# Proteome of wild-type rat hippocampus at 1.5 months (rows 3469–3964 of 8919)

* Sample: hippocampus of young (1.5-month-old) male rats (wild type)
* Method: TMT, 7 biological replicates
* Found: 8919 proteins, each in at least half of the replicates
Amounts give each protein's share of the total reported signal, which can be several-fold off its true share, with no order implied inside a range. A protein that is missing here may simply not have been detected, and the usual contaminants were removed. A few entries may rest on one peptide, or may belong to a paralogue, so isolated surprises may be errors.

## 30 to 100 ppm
* A2m
* Abcb9
* Abcc1
* Abcd2
* Abhd17a
* Abhd3
* Abhd4
* Acap3
* Acbd5
* Acox3
* Acp2
* Adam17
* Adck1
* Adcy8
* Adgrl2
* Afg1l
* Afm
* Agap1
* Ahsg
* Akt2
* Aldh1a2
* Aldh1l2
* Ankib1
* Ankrd28
* Ankrd29
* Anks1a
* Anp32b
* Anxa1
* Ap3b1
* Ap3s1
* Ap3s2
* Apod
* Arfip2
* Arhgdib
* Arhgef1
* Arhgef18
* Arhgef6
* Armcx3
* Arpp19
* Astn2
* Atl3
* Atp6ap2
* Atpaf1
* B2m
* Babam2
* Bax
* Bckdk
* Becn1
* Bicd1
* Bin1
* Bmpr2
* Borcs5
* Bri3bp
* Brinp2
* Bud31
* Ca4
* Cbr3
* Cbx1
* Ccdc85a
* Ccm2
* Ccs
* Cdc23
* Cdc42ep1
* Cdhr2
* Celf6
* Chchd4
* Clcn7
* Clic1
* Clns1a
* Cmtm4
* Cnnm3
* Cnot4
* Cntn4
* Coa7
* Cog2
* Cog3
* Cog4
* Col4a2
* Commd10
* Commd2
* Commd5
* Commd8
* Cops7b
* Coq8a
* Cox15
* Cpne5
* Cpox
* Cpsf1
* Crabp1
* Crp
* Cryab
* Csdc2
* Csmd2
* Csnk1e
* Cstf3
* Cth
* Ctsl
* Cul9
* Cyb5r4
* Cyp4x1
* Cyp7b1
* Dact3
* Dapk1
* Dars2
* Dcxr
* Ddc
* Ddrgk1
* Ddx21
* Dennd11
* Des
* Dgke
* Dhcr7
* Dhrs4
* Dhx29
* Dhx57
* Dkk3
* Dmac2l
* Dnajb12
* Dnajb5
* Dnajb6
* Dnajc19
* Dpy30
* Drap1
* Dvl1
* Dync2h1
* Ecsit
* Edil3
* Eif2ak2
* Eif2b2
* Eif2b5
* Eif6
* Elavl3
* Elfn1
* Elmod1
* Emc10
* Emc3
* Enpp5
* Eny2
* Epha6
* Erlin1
* Ewsr1
* Fads3
* Fam171b
* Fam177a1
* Fam210a
* Fam3c
* Fbxo22
* Fbxo3
* Fen1
* Fer
* Fgd4
* Fhip1b
* Fibp
* Foxred1
* Fuca1
* Fundc2
* Fxyd1
* Gabra5
* Gale
* Galnt2
* Gatd1
* Gba1
* Gbe1
* Ggct
* Ggps1
* Gid8
* Gigyf2
* Git2
* Glb1
* Glrx5
* Gm2a
* Gna12
* Gnpat
* Golph3
* Gprin3
* Gramd1b
* Gria4
* Grk6
* Gsdme
* Gtf2f2
* H3-3b
* Hapln2
* Hars2
* Herc2
* Hexa
* Hmbs
* Hmgn2
* Hs1bp3
* Hspa12b
* Idi1
* Ilkap
* Inpp5b
* Ipcef1
* Isoc2b
* Itfg1
* Itgam
* Itgb2
* Itpr2
* Jph4
* Kcna4
* Kcnip2
* Kcnj6
* Kif3c
* Klc4
* Klhl22
* Klhl26
* Lama5
* Lamtor1
* Lars2
* Limd2
* Lmod1
* Lmtk2
* LOC100911713
* LOC685171
* Lpcat3
* Lpcat4
* Lrrc8b
* Lsm14b
* Lsm2
* Lsm4
* Lsm7
* Ltn1
* Luc7l3
* Macrod1
* Maea
* Maged2
* Maip1
* Map6d1
* Mapk8ip1
* Mbp
* Mcat
* Mdga2
* Meak7
* Memo1
* Mfap1a
* Mib2
* Mical1
* Micos10
* Mief1
* Mindy2
* Mlycd
* Mrpl1
* Mrpl11
* Mrpl15
* Mrpl38
* Mrpl39
* Mrpl41
* Mrps34
* Mrps35
* Mrps5
* Mrps6
* Msi2
* Mtif2
* Mtmr7
* Mvb12b
* Mvk
* Myadm
* Naa10
* Naga
* Nagk
* Nap1l5
* Nasp
* Nav3
* Ncbp1
* Ncbp2
* Nck1
* Ndufaf7
* Ndufb1
* Nek9
* Nfia
* Ngly1
* Nhsl1
* Npc1
* Nt5c1a
* Nt5c3b
* Nubp1
* Nudt16
* Nudt2
* Nup107
* Nup210
* Nup54
* Nup62
* Nyap2
* Optn
* Or1m1
* Otulin
* Oxa1l
* P4htm
* Pabpn1
* Pak5
* Pals1
* Pars2
* Parvb
* Pcdh17
* Pcm1
* Pcsk2
* Pdcl3
* Pdha1l1
* Peak1
* Penk
* Pex1
* Pex14
* Pex5
* Phaf1
* Pigs
* Pigt
* Pik3ca
* Pisd
* Pithd1
* Pja2
* Plcd3
* Pld1
* Plekha1
* Plekhd1
* Plg
* Pllp
* Plxdc2
* Plxnd1
* Pnma2
* Polr2a
* Polr2e
* Ppat
* Ppfia1
* Ppig
* Ppp1r14a
* Ppp1r16b
* Ppp3cc
* Pptc7
* Prdx4
* Prkaa2
* Prkab2
* Prkci
* Prpf3
* Prps2
* Prrc1
* Prxl2b
* Psd2
* Psd3
* Ptar1
* Ptgr3
* Ptp4a1
* Ptpdc1
* Ptpn3
* Ptprf
* Ptrh2
* Pxn
* Rab24
* Rab27b
* Rab9a
* Rabgap1l
* Rabggtb
* Rabif
* Rad21
* Rad23a
* Ramac
* Rap1a
* Rap2c
* Rasa2
* Rasgef1a
* Rbbp7
* Rbm10
* Rbm12
* Rbm22
* Rbx1
* Rcc1
* Rdh13
* Recql5
* Retsat
* Rgs17
* Rgs6
* Rictor
* Rnf141
* Rnf31
* Rpa1
* Rpap3
* Rrm1
* Rrm2b
* Rtkn
* Rtn4ip1
* Rufy1
* Ryr3
* Samd4b
* Sbf2
* Scaper
* Scly
* Sdcbp
* Sdhd
* Sec11c
* Sec61a2
* Selenoo
* Sema4a
* Sema4b
* Serpinb1a
* Serpinb9
* Serpinc1
* Sfr1
* Sgtb
* Shoc2
* Slc16a7
* Slc22a17
* Slc25a13
* Slc25a27
* Slc25a42
* Slc44a2
* Slc4a1ap
* Slc7a5
* Slc7a8
* Slirp
* Slitrk5
* Smarca2
* Smarcd1
* Smpd2
* Smyd5
* Snap23
* Snapin
* Snx16
* Spred1
* Spryd7
* Spta1
* Sqor
* Sqstm1
* Srgap1
* Srp14
* Srp9
* Srsf11
* Srsf5
* Stat2
* Stau1
* Stk32c
* Strip2
* Stx4
* Sult1d1
* Sv2c
* Tas2r117
* Tbc1d23
* Tbck
* Tbl1xr1
* Tcof1
* Tesc
* Tgfbrap1
* Thnsl2
* Tiam2
* Tle5
* Tmed9
* Tmem100
* Tmem163
* Tmem263
* Tmsb4x
* Tnrc6b
* Tor1aip1
* Tp53rka
* Trip11
* Trmt1
* Trmu
* Ttc3
* Ttc39d
* Ttc5
* Tub
* Tubg1
* Txlna
* U2af1
* Uap1
* Uba52
* Ube2h
* Ube2r2
* Ube3b
* Ubl5
* Ublcp1
* Ubqln4
* Ubxn7
* Unc45a
* Unc5a
* Uqcr11
* Urod
* Usp12
* Vav3
* Vldlr
* Vti1b
* Wars2
* Wasf2
* Wbp11
* Wdr19
* Wdr20
* Wdr5
* Wdr81
* Wdr82
* Wwp1
* Xkr4
* Xpot
* Yars2
* Zc3h7b
* Zeb2
* Zfp207
* Zfyve9
* Zmynd8
* Znrd2